# PRPF4, U4/U6 small nuclear ribonucleoprotein Prp4 in Homo sapiens (entries 1 to 281 of 845)

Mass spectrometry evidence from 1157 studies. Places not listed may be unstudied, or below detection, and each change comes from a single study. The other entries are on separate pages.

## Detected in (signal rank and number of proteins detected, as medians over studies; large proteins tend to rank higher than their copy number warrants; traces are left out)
- Flp-In 293 cells	#300 of 7700 (1 study)
- 1321N1 cells	#510 of 11000 (1 study)
- Hep3B2.1-7 cells	#450 of 6600 (1 study)
- K029A cells	#560 of 6600 (1 study)
- AGS cells	#500 of 5300 (3 studies, 480 to 1800)
- TIG-3 cells	#590 of 6700 (1 study)
- SNU-423 cells	#590 of 6600 (1 study)
- D283 Med cells	#720 of 9600 (1 study)
- fibroblasts (Homo sapiens with Human betaherpesvirus 5)	#610 of 6900 (1 study)
- KYSE-270 cells	#690 of 8300 (1 study)
- OV231 cells	#730 of 7200 (1 study)
- SNU-C5 cells (Homo sapiens with Escherichia coli)	#820 of 9100 (1 study)
- cancer cell lines	#740 of 6900 (2 studies, 670 to 810)
- naive pluripotent stem cells	#590 of 4300 (1 study)
- cervical squamous cell carcinoma cells	#720 of 6300 (1 study)
- Mast97 cells	#870 of 8700 (1 study)
- HLE-B3 cells	#640 of 4600 (1 study)
- embryoid bodies	#800 of 7200 (1 study)
- MAST109 cells	#880 of 8700 (1 study)
- SNU-C5 cells	#840 of 8000 (1 study)
- HK-2 cells (Homo sapiens with Severe acute respiratory syndrome coronavirus 2)	#620 of 4300 (1 study)
- PSN1 cells	#900 of 8900 (1 study)
- RC-K8 cells	#850 of 7800 (1 study)
- SK-N-SH cells (Homo sapiens with Severe acute respiratory syndrome coronavirus 2)	#660 of 4600 (1 study)
- NCI-H660 cells	#960 of 9500 (1 study)
- OVCAR-3 cells	#850 of 7300 (3 studies, 840 to 1400)
- KCNR cells	#930 of 8700 (1 study)
- AC16 cells (Homo sapiens with Severe acute respiratory syndrome coronavirus 2)	#660 of 4400 (1 study)
- Ewing sarcoma cells	#870 of 7300 (1 study)
- OV81.2 cells	#860 of 7200 (1 study)
- HFFF-TERT fibroblasts (Homo sapiens with human cytomegalovirus)	#780 of 5800 (1 study)
- MKL-1 cells (Homo sapiens with Merkel cell polyomavirus)	#650 of 3900 (1 study)
- OECM-1 cells	#860 of 6700 (1 study)
- RD cells (Homo sapiens with Enterovirus A71)	#540 of 2600 (1 study)
- MD55A3 cells	#920 of 7700 (1 study)
- 1BR3-hTERT cells	#920 of 7400 (1 study)
- MEL202 R625G-DEG cells	#980 of 7900 (1 study)
- prostate cancer cells	#930 of 7100 (3 studies, 870 to 1700)
- KMS-34 cells	#760 of 4700 (1 study)
- A375R cells	#850 of 5600 (1 study)
- Huh7 cells (Homo sapiens with MERS coronavirus)	#940 of 6900 (1 study)
- osteosarcoma cells	#970 of 7100 (1 study)
- PeTa cells	#700 of 3700 (1 study)
- Huh7 cells (Homo sapiens with Severe acute respiratory syndrome coronavirus 2)	#890 of 5900 (2 studies, 760 to 1000)
- 293T cells (Homo sapiens with Severe acute respiratory syndrome coronavirus 2)	#1000 of 7600 (1 study)
- HCCLM3 cells	#900 of 5800 (1 study)
- embryonic stem cells	#990 of 7100 (6 studies, 960 to 2000)
- SU.86.86 cells	#1100 of 7900 (1 study)
- acute myeloid leukemia cells	#780 of 4300 (1 study)
- WaGa cells (Homo sapiens with Merkel cell polyomavirus)	#770 of 4200 (1 study)
- iPSC-derived neuronal cells	#1100 of 7600 (1 study)
- A549 cells (Homo sapiens with Simian adenovirus Y25 with Severe acute respiratory syndrome coronavirus 2)	#970 of 6400 (1 study)
- JeKo-1 cells	#910 of 5500 (1 study)
- peripheral blood leukocytes	#790 of 4100 (1 study)
- MDA-MB-231-LM2 cells	#930 of 5600 (1 study)
- Huh7 cells (Homo sapiens with SARS coronavirus)	#1000 of 6500 (1 study)
- LS180 cells	#1300 of 11000 (1 study)
- SH-SY5Y cells	#1100 of 7100 (15 studies, middle half 870 to 1200)
- HaCaT cells (Homo sapiens with Human alphaherpesvirus 1)	#950 of 5800 (1 study)
- SK-MEL-147 cells	#1100 of 8000 (1 study)
- giant cell tumor of bone cells	#1100 of 7000 (1 study)
- Burkitt lymphoma tumor	#880 of 4900 (1 study)
- GAMG cells	#1100 of 7000 (2 studies, 960 to 1200)
- iPSC-derived neural cells	#1200 of 8300 (1 study)
- medulloblastoma tumor	#1200 of 8300 (1 study)
- HSMM-C3 cells	#810 of 4100 (1 study)
- A375 cells	#970 of 5800 (13 studies, middle half 890 to 1100)
- SK-N-BE(2) cells (Homo sapiens with Human alphaherpesvirus 3)	#960 of 5600 (1 study)
- NALM-6 cells	#1200 of 8100 (1 study)
- U1 cells (Homo sapiens with Human immunodeficiency virus 1)	#1000 of 6400 (1 study)
- SW1990 cells	#1100 of 7000 (1 study)
- Panc 10.05 cells	#960 of 5500 (1 study)
- tumor pericytes	#970 of 5600 (1 study)
- NLF cells	#780 of 3600 (1 study)
- NB4 cells	#910 of 4900 (2 studies, 840 to 990)
- COR-L24 cells	#1200 of 8500 (1 study)
- NBL-S cells	#820 of 3900 (1 study)
- cultured cancer cells	#1200 of 8300 (1 study)
- SF188 cells	#700 of 2800 (1 study)
- MOLT-4 cells	#990 of 5600 (2 studies, 880 to 1100)
- NB1 cells	#1200 of 8300 (2 studies, 950 to 1500)
- KM12 cells	#990 of 5500 (2 studies, 980 to 990)
- skin tumor	#1100 of 6500 (1 study)
- RD cells	#1200 of 7700 (2 studies, 940 to 1400)
- VM-Cub-1 cells	#660 of 2400 (1 study)
- astrocytes (Homo sapiens with Human immunodeficiency virus 1 with Severe acute respiratory syndrome coronavirus 2)	#1000 of 5600 (1 study)
- memory T cells	#1000 of 5500 (1 study)
- HBLAK cells	#660 of 2400 (1 study)
- 92-1 cells	#730 of 2900 (1 study)
- NT2-D1 cells	#950 of 4800 (1 study)
- RPMI-8226 cells	#950 of 4900 (3 studies, 800 to 1500)
- KG-1a cells	#1100 of 6000 (1 study)
- LP-1 cells	#1200 of 8100 (1 study)
- lymphoma cell lines	#1300 of 9100 (1 study)
- SW480 and SW620 cells	#830 of 3700 (1 study)
- RKO cells	#1000 of 5200 (9 studies, middle half 930 to 1200)
- UT-7 cells	#1100 of 5900 (1 study)
- 293T cells	#1000 of 5400 (2 studies, 970 to 1100)
- KG-1 cells	#1100 of 6000 (1 study)
- OCI-Ly1 cells	#1300 of 7900 (1 study)
- Kasumi-1 cells	#950 of 4500 (3 studies, 920 to 1100)
- CD34+ hematopoietic stem/progenitor cells	#1200 of 7000 (1 study)
- neural progenitor cells	#1200 of 6500 (4 studies, 250 to 1500)
- N/TERT-1 keratinocytes	#1200 of 6900 (1 study)
- CD4+CCR6+ T cells	#1000 of 5000 (1 study)
- OPM-2 cells	#1300 of 8100 (1 study)
- HAP1 cells	#1200 of 7000 (12 studies, middle half 990 to 1500)
- dermal microvascular endothelial cells	#1200 of 6700 (2 studies, 960 to 1400)
- KBM-7 cells	#1300 of 7500 (1 study)
- astrocytes (Homo sapiens with Severe acute respiratory syndrome coronavirus 2)	#1100 of 5600 (1 study)
- induced pluripotent stem cells	#1200 of 7000 (20 studies, middle half 1000 to 1500)
- lung adenocarcinoma cells	#1200 of 7100 (2 studies, 330 to 2100)
- THP-1 cells (Homo sapiens with Semliki Forest virus)	#1000 of 4900 (1 study)
- HSC-6 cells	#830 of 3200 (1 study)
- tumor	#1100 of 6200 (1 study)
- MCF7 and T47D cells	#1300 of 7400 (1 study)
- pancreatic cancer cells	#1200 of 6300 (3 studies, 890 to 1700)
- LS1034 cells	#1300 of 7900 (1 study)
- GSC456 glioblastoma stem cells	#1200 of 7000 (1 study)
- HCT116 cells	#1100 of 5100 (34 studies, middle half 890 to 1400)
- OCI-AML5 cells	#1100 of 5900 (1 study)
- Calu-3 cells	#1300 of 7400 (2 studies, 990 to 1600)
- SIG-M5 cells	#1200 of 5800 (1 study)
- Expi293F cells	#880 of 3400 (1 study)
- VCaP cells	#1200 of 6300 (2 studies, 1100 to 1300)
- ML-2 cells	#1200 of 5800 (1 study)
- NCI-H23 cells	#1100 of 5400 (2 studies, 1000 to 1200)
- diffuse intrinsic pontine glioma cells	#780 of 2600 (1 study)
- hESC-derived organoids	#1300 of 7200 (1 study)
- RH36 cells	#990 of 4300 (1 study)
- medulloblastoma	#1300 of 7700 (2 studies, 1100 to 1500)
- H4 cells	#1100 of 5100 (1 study)
- SCC13 cells	#1000 of 4400 (1 study)
- ovarian clear cell carcinoma cells	#1200 of 6100 (1 study)
- HEL92.1.7 cells	#1200 of 5800 (1 study)
- bladder cancer cell lines	#1100 of 4900 (1 study)
- peripheral blood leukemia cells	#1200 of 5600 (3 studies, 1100 to 1200)
- MIA PaCa-2 cells	#1100 of 5000 (12 studies, middle half 1000 to 1300)
- SW1710 cells	#780 of 2500 (1 study)
- naive T cells	#1100 of 5400 (1 study)
- OMM2.3 cells	#890 of 3300 (1 study)
- Jurkat cells	#1200 of 5600 (19 studies, middle half 950 to 1400)
- metastatic pancreatic ductal adenocarcinoma tumor	#1300 of 7000 (1 study)
- KM12L4a cells	#1200 of 5600 (1 study)
- HMC3 cells	#1400 of 8100 (2 studies, 1300 to 1600)
- PC-3 and PC-3M cells	#810 of 2600 (1 study)
- DAOY cells	#1200 of 5900 (2 studies, 950 to 1500)
- SeAx cells	#930 of 3500 (1 study)
- TEX cells	#1300 of 6800 (1 study)
- RS4;11 cells	#1200 of 5800 (1 study)
- CD4+ T cells	#1400 of 7700 (3 studies, 1100 to 1400)
- ALL-SIL cells	#910 of 3300 (1 study)
- PNT1A cells	#1200 of 5300 (1 study)
- U937 cells	#1200 of 5400 (6 studies, 820 to 1600)
- pluripotent stem cells	#1200 of 5600 (1 study)
- MV4-11 cells	#1300 of 6300 (6 studies, 1100 to 2100)
- BE(2)-C cells	#1200 of 5400 (2 studies, 860 to 1500)
- LM2 cells	#1400 of 7400 (1 study)
- MO3.13 cells	#710 of 2000 (3 studies, 280 to 1100)
- A549 cells (Homo sapiens with Human adenovirus C serotype 5)	#1200 of 5600 (1 study)
- BT-474 cells	#1200 of 5800 (4 studies, 200 to 1400)
- neural stem cells	#1500 of 8400 (2 studies, 1400 to 1500)
- HL-60 cells	#1200 of 5400 (5 studies, 570 to 1800)
- MM6 cells	#1200 of 5900 (1 study)
- gastric cancer cell lines	#1400 of 7500 (1 study)
- hTERT RPE-1 cells	#1400 of 7100 (3 studies, 1200 to 2000)
- EOL-1 cells	#1200 of 5900 (1 study)
- Mono-Mac-6 cells	#1300 of 6000 (1 study)
- neurons	#1200 of 5800 (1 study)
- OCI-AML2 cells	#1200 of 5200 (2 studies)
- HEK293 Flp-In cells	#1500 of 8400 (1 study)
- stem cell-derived cerebral organoids	#1200 of 5600 (1 study)
- PLB-985 cells	#1300 of 5900 (1 study)
- HPB-ALL cells	#930 of 3200 (1 study)
- MOLM-13 cells	#1100 of 4800 (4 studies, 1000 to 1400)
- SK-N-BE(2)-C cells	#1100 of 4700 (1 study)
- HEK293 cells	#1300 of 5900 (49 studies, middle half 1100 to 1500)
- soleus muscle	#1300 of 5800 (1 study)
- iPSC-derived endothelial cells	#1400 of 6700 (1 study)
- urothelial cells (Homo sapiens with BK polyomavirus)	#1400 of 7500 (1 study)
- LM3 cells	#1200 of 5300 (1 study)
- C-28/I2 cells	#1000 of 3800 (1 study)
- liver sinusoidal endothelial cells	#1400 of 6800 (1 study)
- NCH82 cells	#850 of 2600 (1 study)
- HT-29 cells	#1400 of 7100 (6 studies, 1200 to 2200)
- CCRF-CEM cells	#1000 of 3600 (1 study)
- K562 cells	#1300 of 5900 (23 studies, middle half 980 to 1500)
- SW620 cells	#1400 of 6500 (5 studies, 720 to 1700)
- SK-MEL-28 cells	#1400 of 7000 (2 studies, 1300 to 1500)
- HEK293T cells	#1200 of 5200 (47 studies, middle half 950 to 1600)
- KARPAS-45 cells	#970 of 3400 (1 study)
- iPSC-derived cardiac cells	#1400 of 6800 (1 study)
- peripheral blood AML blasts	#1200 of 5500 (1 study)
- iPSC-derived myoblasts	#1300 of 5700 (1 study)
- EGI-1 cells	#1300 of 5800 (1 study)
- placental villi	#950 of 3200 (1 study)
- MCF-7 cells	#1100 of 4600 (32 studies, middle half 930 to 1600)
- EA.hy926 cells	#1500 of 7900 (2 studies)
- MM.1S cells	#1300 of 5600 (8 studies, middle half 1100 to 1700)
- HFFF-TERT fibroblasts (Homo sapiens with Vaccinia virus)	#1400 of 6900 (2 studies, 1300 to 1500)
- Calu-3 cells (Homo sapiens with Severe acute respiratory syndrome coronavirus 2)	#1500 of 7400 (4 studies, 1100 to 2000)
- SD-1 cells	#1300 of 5700 (1 study)
- THP-1 cells	#1200 of 4600 (18 studies, middle half 930 to 1700)
- lentoid bodies	#1600 of 8700 (1 study)
- MelJuSo cells	#1200 of 5000 (2 studies, 950 to 1500)
- HFFF-TERT fibroblasts (Homo sapiens with Human betaherpesvirus 5)	#1400 of 7000 (2 studies, 1100 to 1800)
- double-positive cells	#1300 of 5800 (1 study)
- astrocytes	#1100 of 4000 (2 studies)
- A549 cells (Homo sapiens with Influenza B virus)	#1200 of 5300 (1 study)
- HEK293A cells	#1100 of 4400 (1 study)
- H1299 cells	#1500 of 7300 (3 studies, 1300 to 4800)
- HaCaT cells	#1200 of 4900 (6 studies, 880 to 1800)
- mobilized peripheral blood CD34+ cells	#1600 of 8300 (1 study)
- HFFF-TERT fibroblasts	#1400 of 6900 (2 studies, 1300 to 1600)
- WPMY-1 cells	#960 of 3100 (1 study)
- BPH1 cells	#690 of 1600 (1 study)
- SEM cells	#1600 of 8100 (1 study)
- PEO1 cells	#1400 of 6300 (1 study)
- 1411H cells	#790 of 2100 (1 study)
- bone marrow stromal stem cells	#1100 of 3700 (1 study)
- OCI-AML3 cells	#1100 of 4300 (3 studies, 720 to 1900)
- PC-3 cells	#1300 of 5800 (10 studies, middle half 1200 to 1800)
- B cells	#1200 of 4400 (2 studies, 1100 to 1300)
- Huh7 cells	#1500 of 7300 (10 studies, middle half 1100 to 1800)
- OKF6/TERT1 cells	#1100 of 4100 (1 study)
- LOUCY cells	#1100 of 3600 (1 study)
- A1847 cells	#1200 of 4400 (1 study)
- urothelial cells	#1500 of 7500 (1 study)
- SaOS-2 cells	#1300 of 5400 (2 studies, 930 to 1600)
- MDA-MB-231 cells	#1200 of 4300 (38 studies, middle half 900 to 1400)
- Caco-2 cells (Homo sapiens with Severe acute respiratory syndrome coronavirus 2)	#1300 of 5100 (4 studies, 850 to 1300)
- VL-17A cells	#1400 of 6100 (1 study)
- JJN-3 cells	#1600 of 8400 (1 study)
- HSB-2 cells	#1000 of 3300 (1 study)
- U-87 MG cells	#1500 of 7400 (3 studies, 1400 to 1700)
- OVCAR-8 cells	#1400 of 6300 (2 studies, 900 to 1900)
- osteoblasts	#1500 of 7100 (1 study)
- A549 cells	#1400 of 6300 (26 studies, middle half 1200 to 1800)
- HUVEC-CS cells	#1400 of 5900 (1 study)
- SK-N-SH cells (Homo sapiens with Japanese encephalitis virus)	#1000 of 3200 (1 study)
- SK-MEL-239 cells	#1200 of 4700 (1 study)
- P12-ICHIKAWA cells	#1000 of 3300 (1 study)
- LN-229 cells	#960 of 2900 (1 study)
- 22Rv1 cells	#1300 of 5100 (8 studies, middle half 1000 to 1700)
- Ramos cells	#1300 of 5500 (4 studies, 960 to 1700)
- SW48 cells	#1000 of 3400 (1 study)
- GP2d cells	#1400 of 6200 (1 study)
- BLM cells	#1600 of 7700 (1 study)
- SK-N-SH cells (Homo sapiens with West Nile virus)	#1000 of 3200 (1 study)
- urothelial tumoroids	#1100 of 3800 (1 study)
- H9 embryonic stem cells	#1200 of 4600 (1 study)
- SK-N-SH cells	#1100 of 3300 (1 study)
- DU145 cells	#1400 of 6200 (2 studies, 1000 to 1900)
- HFFF2 cells (Homo sapiens with Human betaherpesvirus 5)	#1500 of 6800 (1 study)
- TT cells	#1700 of 8100 (1 study)
- NCI-H1650 cells	#1100 of 3300 (1 study)
- NT2 cells	#1400 of 6100 (2 studies, 1400 to 1500)
- Merkel cell carcinoma xenograft tumor (Homo sapiens with Mus musculus)	#1900 of 11000 (1 study)
- leukemic stem/progenitor cells	#1600 of 7800 (1 study)
- HT-1080 cells	#1300 of 5000 (5 studies, 920 to 1500)
- CD8+ CAR-T cells	#1500 of 6400 (1 study)
- cardiac organoids	#1300 of 5200 (2 studies, 1000 to 1600)
- SK-N-BE(2) cells	#1500 of 6600 (2 studies, 890 to 2100)
- SUM159PT cells	#1400 of 5600 (5 studies, 630 to 1600)
- A673 cells	#1500 of 5900 (2 studies, 1200 to 1700)
- DKFZ-BT66 cells	#1400 of 5700 (1 study)
- hCMEC/D3 cells	#1400 of 5500 (2 studies, 1100 to 1700)
- A2780 cells	#1500 of 6100 (4 studies, 1200 to 1700)
- T-REx-293 cells	#1600 of 7100 (2 studies, 1400 to 1800)
- THP-1 macrophages (Homo sapiens with Vaccinia virus)	#1600 of 7200 (1 study)
- H441 cells	#1700 of 7600 (3 studies, 1100 to 2300)
- A549 cells (Homo sapiens with Influenza A virus)	#1600 of 7100 (4 studies, 1100 to 2600)
- A549 cells (Homo sapiens with Severe acute respiratory syndrome coronavirus 2)	#1200 of 4100 (4 studies, 870 to 1500)
- UPMD2 cells	#1100 of 3200 (1 study)
- fibroblasts (Homo sapiens with human cytomegalovirus)	#1600 of 6600 (1 study)
- SET-2 cells	#1500 of 5900 (1 study)
- AsPC-1 cells	#1400 of 5300 (2 studies, 1300 to 1500)
- DLD-1 cells	#1200 of 3800 (9 studies, middle half 1100 to 1600)
- HPAC cells	#1300 of 4300 (2 studies, 1200 to 1300)
- ventricular zone	#980 of 2600 (1 study)
- AC16 cells	#1600 of 6500 (2 studies, 1400 to 1700)